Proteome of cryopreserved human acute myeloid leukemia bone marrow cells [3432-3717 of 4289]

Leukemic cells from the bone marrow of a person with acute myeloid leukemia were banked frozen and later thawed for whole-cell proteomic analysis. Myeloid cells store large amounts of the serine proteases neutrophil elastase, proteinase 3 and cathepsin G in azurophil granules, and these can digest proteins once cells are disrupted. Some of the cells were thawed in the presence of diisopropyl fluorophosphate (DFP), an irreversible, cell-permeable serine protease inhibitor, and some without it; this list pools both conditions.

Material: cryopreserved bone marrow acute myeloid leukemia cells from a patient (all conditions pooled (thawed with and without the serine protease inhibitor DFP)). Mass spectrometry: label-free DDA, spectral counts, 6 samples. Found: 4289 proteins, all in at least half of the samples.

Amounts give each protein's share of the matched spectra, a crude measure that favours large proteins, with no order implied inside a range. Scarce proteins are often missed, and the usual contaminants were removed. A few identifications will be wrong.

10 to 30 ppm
ABCC1 Multidrug resistance-associated protein 1 [P33527]
ABHD17B Alpha/beta hydrolase domain-containing protein 17B [Q5VST6]
ABRAXAS2 BRISC complex subunit Abraxas 2 [Q15018]
ACAP1 Arf-GAP with coiled-coil, ANK repeat and PH domain-containing protein 1 [Q15027]
ACTBL2 Beta-actin-like protein 2 [Q562R1]
AFP Alpha-fetoprotein [P02771]
ALAD Delta-aminolevulinic acid dehydratase [P13716]
ALG2 Alpha-1,3/1,6-mannosyltransferase ALG2 [Q9H553]
ALOX5AP Arachidonate 5-lipoxygenase-activating protein [P20292]
ANAPC4 Anaphase-promoting complex subunit 4 [Q9UJX5]
ANAPC5 Anaphase-promoting complex subunit 5 [Q9UJX4]
ANKRD13A Ankyrin repeat domain-containing protein 13A [Q8IZ07]
ANKRD17 Ankyrin repeat domain-containing protein 17 [O75179]
APLP2 Amyloid beta precursor like protein 2 [Q06481]
ARHGAP15 Rho GTPase-activating protein 15 [Q53QZ3]
ARHGAP9 Rho GTPase-activating protein 9 [Q9BRR9]
ARL3 ADP-ribosylation factor-like protein 3 [P36405]
ARL6IP4 ADP-ribosylation factor-like protein 6-interacting protein 4 [Q66PJ3]
ARPP19 cAMP-regulated phosphoprotein 19 [P56211]
ARSB Arylsulfatase B [P15848]
ASCC3 Activating signal cointegrator 1 complex subunit 3 [Q8N3C0]
ATAD2B ATPase family AAA domain-containing protein 2B [Q9ULI0]
ATF7 Cyclic AMP-dependent transcription factor ATF-7 [P17544]
ATG4B Cysteine protease ATG4B [Q9Y4P1]
ATG7 Ubiquitin-like modifier-activating enzyme ATG7 [O95352]
BCL2 Apoptosis regulator Bcl-2 [P10415]
BLOC1S1 Biogenesis of lysosome-related organelles complex 1 subunit 1 [P78537]
BPHL Serine hydrolase BPHL [Q86WA6]
BROX BRO1 domain-containing protein BROX [Q5VW32]
C6orf120 UPF0669 protein C6orf120 [Q7Z4R8]
CARD19 Caspase recruitment domain-containing protein 19 [Q96LW7]
CASC3 Protein CASC3 [O15234]
CBR4 3-oxoacyl-[acyl-carrier-protein] reductase [Q8N4T8]
CCNK Cyclin-K [O75909]
CD34 Hematopoietic progenitor cell antigen CD34 [P28906]
CDA Cytidine deaminase [P32320]
CDC16 Cell division cycle protein 16 homolog [Q13042]
CDK2AP1 Cyclin-dependent kinase 2-associated protein 1 [O14519]
CDK5 Cyclin-dependent kinase 5 [Q00535]
CENPH Centromere protein H [Q9H3R5]
CETN2 Centrin-2 [P41208]
CHMP1A Charged multivesicular body protein 1a [Q9HD42]
CISD3 CDGSH iron-sulfur domain-containing protein 3, mitochondrial [P0C7P0]
CMPK2 UMP-CMP kinase 2, mitochondrial [Q5EBM0]
CNOT10 CCR4-NOT transcription complex subunit 10 [Q9H9A5]
CNOT9 CCR4-NOT transcription complex subunit 9 [Q92600]
COMMD7 COMM domain-containing protein 7 [Q86VX2]
COX11 Cytochrome c oxidase assembly protein COX11, mitochondrial [Q9Y6N1]
CRYZL1 Quinone oxidoreductase-like protein 1 [O95825]
CTPS2 CTP synthase 2 [Q9NRF8]
CUTC Copper homeostasis protein cutC homolog [Q9NTM9]
DDX20 Probable ATP-dependent RNA helicase DDX20 [Q9UHI6]
DGKZ Diacylglycerol kinase zeta [Q13574]
DGUOK Deoxyguanosine kinase, mitochondrial [Q16854]
DHPS Deoxyhypusine synthase [P49366]
DMAC1 Distal membrane-arm assembly complex protein 1 [Q96GE9]
DNAJB12 DnaJ homolog subfamily B member 12 [Q9NXW2]
DNAJC5 DnaJ homolog subfamily C member 5 [Q9H3Z4]
DOK2 Docking protein 2 [O60496]
DTNBP1 Dysbindin [Q96EV8]
DUS3L tRNA-dihydrouridine(47) synthase [NAD(P)(+)]-like [Q96G46]
DYRK1A Dual specificity tyrosine-phosphorylation-regulated kinase 1A [Q13627]
EFL1 Elongation factor-like GTPase 1 [Q7Z2Z2]
EIF1AD Probable RNA-binding protein EIF1AD [Q8N9N8]
EIF2B2 Translation initiation factor eIF2B subunit beta [P49770]
ELMOD2 ELMO domain-containing protein 2 [Q8IZ81]
ELP3 Elongator complex protein 3 [Q9H9T3]
EMC6 ER membrane protein complex subunit 6 [Q9BV81]
EP300 Histone acetyltransferase p300 [Q09472]
EPHX1 Epoxide hydrolase 1 [P07099]
EPM2AIP1 EPM2A-interacting protein 1 [Q7L775]
EXD2 Exonuclease 3'-5' domain-containing protein 2 [Q9NVH0]
FASTKD5 FAST kinase domain-containing protein 5, mitochondrial [Q7L8L6]
FBLN1 Fibulin-1 [P23142]
FCER1G High affinity immunoglobulin epsilon receptor subunit gamma [P30273]
FCF1 rRNA-processing protein FCF1 homolog [Q9Y324]
FGG Fibrinogen gamma chain [P02679]
FNBP4 Formin-binding protein 4 [Q8N3X1]
FTL Ferritin light chain [P02792]
FUNDC2 FUN14 domain-containing protein 2 [Q9BWH2]
GABPB1 GA-binding protein subunit beta-1 [Q06547]
GATB Glutamyl-tRNA(Gln) amidotransferase subunit B, mitochondrial [O75879]
GFER FAD-linked sulfhydryl oxidase ALR [P55789]
GGT5 Glutathione hydrolase 5 proenzyme [P36269]
GHITM Growth hormone-inducible transmembrane protein [Q9H3K2]
GIMAP2 GTPase IMAP family member 2 [Q9UG22]
GINS4 DNA replication complex GINS protein SLD5 [Q9BRT9]
GMFB Glia maturation factor beta [P60983]
GMIP GEM-interacting protein [Q9P107]
GMPR2 GMP reductase 2 [Q9P2T1]
GNA15 Guanine nucleotide-binding protein subunit alpha-15 [P30679]
GOLGA5 Golgin subfamily A member 5 [Q8TBA6]
GPD1L Glycerol-3-phosphate dehydrogenase 1-like protein [Q8N335]
GRIPAP1 GRIP1-associated protein 1 [Q4V328]
GTF2H4 General transcription factor IIH subunit 4 [Q92759]
GYS1 Glycogen [starch] synthase, muscle [P13807]
H2AC6 Histone H2A type 1-C [Q93077]
HABP2 Factor VII-activating protease [Q14520]
HDAC3 Histone deacetylase 3 [O15379]
HDAC6 Protein deacetylase HDAC6 [Q9UBN7]
HDDC3 Guanosine-3',5'-bis(diphosphate) 3'-pyrophosphohydrolase MESH1 [Q8N4P3]
HIGD2A HIG1 domain family member 2A, mitochondrial [Q9BW72]
HINT3 Adenosine 5'-monophosphoramidase HINT3 [Q9NQE9]
HIP1 Huntingtin-interacting protein 1 [O00291]
HIRIP3 HIRA-interacting protein 3 [Q9BW71]
HNRNPA1L2 Heterogeneous nuclear ribonucleoprotein A1-like 2 [Q32P51]
ICAM2 Intercellular adhesion molecule 2 [P13598]
INTS5 Integrator complex subunit 5 [Q6P9B9]
INTS6 Integrator complex subunit 6 [Q9UL03]
ISG15 Ubiquitin-like protein ISG15 [P05161]
ITPRIP Inositol 1,4,5-trisphosphate receptor-interacting protein [Q8IWB1]
KAT8 Histone acetyltransferase KAT8 [Q9H7Z6]
KDM1B Lysine-specific histone demethylase 2 [Q8NB78]
KPNA1 Importin subunit alpha-5 [P52294]
LAT2 Linker for activation of T-cells family member 2 [Q9GZY6]
LENG8 Leukocyte receptor cluster member 8 [Q96PV6]
LIPA Lysosomal acid lipase/cholesteryl ester hydrolase [P38571]
LMAN2L VIP36-like protein [Q9H0V9]
LMO2 Rhombotin-2 [P25791]
LPCAT1 Lysophosphatidylcholine acyltransferase 1 [Q8NF37]
LPCAT4 Lysophospholipid acyltransferase LPCAT4 [Q643R3]
LRCH3 DISP complex protein LRCH3 [Q96II8]
LRIF1 Ligand-dependent nuclear receptor-interacting factor 1 [Q5T3J3]
LYRM4 LYR motif-containing protein 4 [Q9HD34]
MAN1A2 Mannosyl-oligosaccharide 1,2-alpha-mannosidase IB [O60476]
MAP2K2 Dual specificity mitogen-activated protein kinase kinase 2 [P36507]
MARK2 Serine/threonine-protein kinase MARK2 [Q7KZI7]
MARS2 Methionine--tRNA ligase, mitochondrial [Q96GW9]
MBLAC2 Acyl-coenzyme A thioesterase MBLAC2 [Q68D91]
MCRIP1 Mapk-regulated corepressor-interacting protein 1 [C9JLW8]
MEAF6 Chromatin modification-related protein MEAF6 [Q9HAF1]
MED20 Mediator of RNA polymerase II transcription subunit 20 [Q9H944]
MED22 Mediator of RNA polymerase II transcription subunit 22 [Q15528]
MGAT2 Alpha-1,6-mannosyl-glycoprotein 2-beta-N-acetylglucosaminyltransferase [Q10469]
MICU2 Calcium uptake protein 2, mitochondrial [Q8IYU8]
MIS12 Protein MIS12 homolog [Q9H081]
MORF4L1 Mortality factor 4-like protein 1 [Q9UBU8]
MPEG1 Macrophage-expressed gene 1 protein [Q2M385]
MPHOSPH6 M-phase phosphoprotein 6 [Q99547]
MRPL34 Large ribosomal subunit protein bL34m [Q9BQ48]
MRPL35 Large ribosomal subunit protein bL35m [Q9NZE8]
MRPS33 Small ribosomal subunit protein mS33 [Q9Y291]
MSRB3 Methionine-R-sulfoxide reductase B3 [Q8IXL7]
MTFR1L Mitochondrial fission regulator 1-like [Q9H019]
MTHFS 5-formyltetrahydrofolate cyclo-ligase [P49914]
MZT2B Mitotic-spindle organizing protein 2B [Q6NZ67]
NAA25 N-alpha-acetyltransferase 25, NatB auxiliary subunit [Q14CX7]
NACC1 Nucleus accumbens-associated protein 1 [Q96RE7]
NDUFAF7 Protein arginine methyltransferase NDUFAF7, mitochondrial [Q7L592]
NDUFC1 NADH dehydrogenase [ubiquinone] 1 subunit C1, mitochondrial [O43677]
NDUFV3 NADH dehydrogenase [ubiquinone] flavoprotein 3, mitochondrial [P56181]
NEK9 Serine/threonine-protein kinase Nek9 [Q8TD19]
NGLY1 Peptide-N(4)-(N-acetyl-beta-glucosaminyl)asparagine amidase [Q96IV0]
NOL7 U3 small nucleolar RNA-associated protein NOL7 [Q9UMY1]
NPC1 NPC intracellular cholesterol transporter 1 [O15118]
NR2C2 Nuclear receptor subfamily 2 group C member 2 [P49116]
NRDE2 Nuclear exosome regulator NRDE2 [Q9H7Z3]
NSD3 Histone-lysine N-methyltransferase NSD3 [Q9BZ95]
NUDCD2 NudC domain-containing protein 2 [Q8WVJ2]
NUDCD3 NudC domain-containing protein 3 [Q8IVD9]
NUDT16 U8 snoRNA-decapping enzyme [Q96DE0]
NUDT4 Diphosphoinositol polyphosphate phosphohydrolase 2 [Q9NZJ9]
NUMB Protein numb homolog [P49757]
NXT2 NTF2-related export protein 2 [Q9NPJ8]
OSBPL3 Oxysterol-binding protein-related protein 3 [Q9H4L5]
OTUD6B Deubiquitinase OTUD6B [Q8N6M0]
PAIP1 Polyadenylate-binding protein-interacting protein 1 [Q9H074]
PANK4 4'-phosphopantetheine phosphatase [Q9NVE7]
PARL Presenilin-associated rhomboid-like protein, mitochondrial [Q9H300]
PARP2 Poly [ADP-ribose] polymerase 2 [Q9UGN5]
PBX3 Pre-B-cell leukemia transcription factor 3 [P40426]
PCIF1 mRNA (2'-O-methyladenosine-N(6)-)-methyltransferase [Q9H4Z3]
PEX11B Peroxisomal membrane protein 11B [O96011]
PIK3R2 Phosphatidylinositol 3-kinase regulatory subunit beta [O00459]
PLEKHO2 Pleckstrin homology domain-containing family O member 2 [Q8TD55]
POLA1 DNA polymerase alpha catalytic subunit [P09884]
POLB DNA polymerase beta [P06746]
POLR1E DNA-directed RNA polymerase I subunit RPA49 [Q9GZS1]
POLR2K DNA-directed RNA polymerases I, II, and III subunit RPABC4 [P53803]
POU2F1 POU domain, class 2, transcription factor 1 [P14859]
PPAN Suppressor of SWI4 1 homolog [Q9NQ55]
PPP1R11 E3 ubiquitin-protein ligase PPP1R11 [O60927]
PRG3 Proteoglycan 3 [Q9Y2Y8]
PRKAB1 5'-AMP-activated protein kinase subunit beta-1 [Q9Y478]
PSME4 Proteasome activator complex subunit 4 [Q14997]
QPCTL Glutaminyl-peptide cyclotransferase-like protein [Q9NXS2]
QSOX1 Sulfhydryl oxidase 1 [O00391]
RAP1A Ras-related protein Rap-1A [P62834]
RCOR3 REST corepressor 3 [Q9P2K3]
REL Proto-oncogene c-Rel [Q04864]
RFTN1 Raftlin [Q14699]
RFX1 MHC class II regulatory factor RFX1 [P22670]
RIC8A Chaperone Ric-8A [Q9NPQ8]
RIMOC1 RAB7A-interacting MON1-CCZ1 complex subunit 1 [A6NDU8]
RNASE6 Ribonuclease K6 [Q93091]
RNF126 E3 ubiquitin-protein ligase RNF126 [Q9BV68]
RNF13 E3 ubiquitin-protein ligase RNF13 [O43567]
RNF170 E3 ubiquitin-protein ligase RNF170 [Q96K19]
ROCK2 Rho-associated protein kinase 2 [O75116]
RPL35 Large ribosomal subunit protein uL29 [P42766]
RPS6KA4 Ribosomal protein S6 kinase alpha-4 [O75676]
RPUSD2 Pseudouridylate synthase RPUSD2 [Q8IZ73]
RSL24D1 Probable ribosome biogenesis protein RLP24 [Q9UHA3]
RTF2 Replication termination factor 2 [Q9BY42]
SAMD1 Sterile alpha motif domain-containing protein 1 [Q6SPF0]
SAP30 Histone deacetylase complex subunit SAP30 [O75446]
SBNO1 Protein strawberry notch homolog 1 [A3KN83]
SCO2 Protein SCO2 homolog, mitochondrial [O43819]
SDAD1 Protein SDA1 homolog [Q9NVU7]
SDHAF2 Succinate dehydrogenase assembly factor 2, mitochondrial [Q9NX18]
SEC23IP SEC23-interacting protein [Q9Y6Y8]
SEC24A Protein transport protein Sec24A [O95486]
SEC24B Protein transport protein Sec24B [O95487]
SELENOK Selenoprotein K [Q9Y6D0]
SELENOO Protein adenylyltransferase SelO, mitochondrial [Q9BVL4]
SENP3 Sentrin-specific protease 3 [Q9H4L4]
SERF2 Small EDRK-rich factor 2 [P84101]
SHMT1 Serine hydroxymethyltransferase, cytosolic [P34896]
SHTN1 Shootin-1 [A0MZ66]
SIRT3 NAD-dependent protein deacetylase sirtuin-3, mitochondrial [Q9NTG7]
SLC25A40 Mitochondrial glutathione transporter SLC25A40 [Q8TBP6]
SLC38A10 Solute carrier family 38 member 10 [Q9HBR0]
SLU7 Pre-mRNA-splicing factor SLU7 [O95391]
SMAD2 Mothers against decapentaplegic homolog 2 [Q15796]
SMARCD1 SWI/SNF-related matrix-associated actin-dependent regulator of chromatin subfamily D member 1 [Q96GM5]
SP110 Sp110 nuclear body protein [Q9HB58]
SPAG7 Sperm-associated antigen 7 [O75391]
SPC24 Kinetochore protein Spc24 [Q8NBT2]
SPPL2A Signal peptide peptidase-like 2A [Q8TCT8]
STK24 Serine/threonine-protein kinase 24 [Q9Y6E0]
STK38 Serine/threonine-protein kinase 38 [Q15208]
SUPT4H1 Transcription elongation factor SPT4 [P63272]
SURF6 Surfeit locus protein 6 [O75683]
SYAP1 Synapse-associated protein 1 [Q96A49]
TAB1 TGF-beta-activated kinase 1 and MAP3K7-binding protein 1 [Q15750]
TAF8 Transcription initiation factor TFIID subunit 8 [Q7Z7C8]
TAPT1 Transmembrane anterior posterior transformation protein 1 homolog [Q6NXT6]
TBC1D13 TBC1 domain family member 13 [Q9NVG8]
TEFM Transcription elongation factor, mitochondrial [Q96QE5]
TGOLN2 Trans-Golgi network integral membrane protein 2 [O43493]
THEM4 Acyl-coenzyme A thioesterase THEM4 [Q5T1C6]
TIMM21 Mitochondrial import inner membrane translocase subunit Tim21 [Q9BVV7]
TIMM29 Mitochondrial import inner membrane translocase subunit Tim29 [Q9BSF4]
TM7SF3 Transmembrane 7 superfamily member 3 [Q9NS93]
TMEM106B Transmembrane protein 106B [Q9NUM4]
TMEM14C Transmembrane protein 14C [Q9P0S9]
TMEM192 Transmembrane protein 192 [Q8IY95]
TMLHE Trimethyllysine dioxygenase, mitochondrial [Q9NVH6]
TRAPPC4 Trafficking protein particle complex subunit 4 [Q9Y296]
TRAPPC6B Trafficking protein particle complex subunit 6B [Q86SZ2]
TREX1 Three-prime repair exonuclease 1 [Q9NSU2]
TRIM56 E3 ubiquitin-protein ligase TRIM56 [Q9BRZ2]
TRIP4 Activating signal cointegrator 1 [Q15650]
TRMT61A tRNA (adenine(58)-N(1))-methyltransferase catalytic subunit TRMT61A [Q96FX7]
TSG101 Tumor susceptibility gene 101 protein [Q99816]
TTC19 Tetratricopeptide repeat protein 19, mitochondrial [Q6DKK2]
TTC9C Tetratricopeptide repeat protein 9C [Q8N5M4]
TUBB4A Tubulin beta-4A chain [P04350]
UBAC2 Ubiquitin-associated domain-containing protein 2 [Q8NBM4]
UBAP2 Ubiquitin-associated protein 2 [Q5T6F2]
UBE2A Ubiquitin-conjugating enzyme E2 A [P49459]
UBE2E1 Ubiquitin-conjugating enzyme E2 E1 [P51965]
UBE3A Ubiquitin-protein ligase E3A [Q05086]
UBFD1 Ubiquitin domain-containing protein UBFD1 [O14562]
UBN1 Ubinuclein-1 [Q9NPG3]
UBR7 Putative E3 ubiquitin-protein ligase UBR7 [Q8N806]
USE1 Vesicle transport protein USE1 [Q9NZ43]
UTP11 Probable U3 small nucleolar RNA-associated protein 11 [Q9Y3A2]
VAC14 Protein VAC14 homolog [Q08AM6]
VKORC1 Vitamin K epoxide reductase complex subunit 1 [Q9BQB6]
VPS11 Vacuolar protein sorting-associated protein 11 homolog [Q9H270]
WASHC4 WASH complex subunit 4 [Q2M389]
WASHC5 WASH complex subunit 5 [Q12768]
WBP2 WW domain-binding protein 2 [Q969T9]
YEATS4 YEATS domain-containing protein 4 [O95619]
YES1 Tyrosine-protein kinase Yes [P07947]
YIPF5 Protein YIPF5 [Q969M3]
ZCCHC3 Zinc finger CCHC domain-containing protein 3 [Q9NUD5]
ZEB2 Zinc finger E-box-binding homeobox 2 [O60315]
ZGPAT Zinc finger CCCH-type with G patch domain-containing protein [Q8N5A5]
ZNF143 Zinc finger protein 143 [P52747]
ZNF316 Zinc finger protein 316 [A6NFI3]
ZNF574 Zinc finger protein 574 [Q6ZN55]
ZNF598 E3 ubiquitin-protein ligase ZNF598 [Q86UK7]
ZNF687 Zinc finger protein 687 [Q8N1G0]
ZNF830 Zinc finger protein 830 [Q96NB3]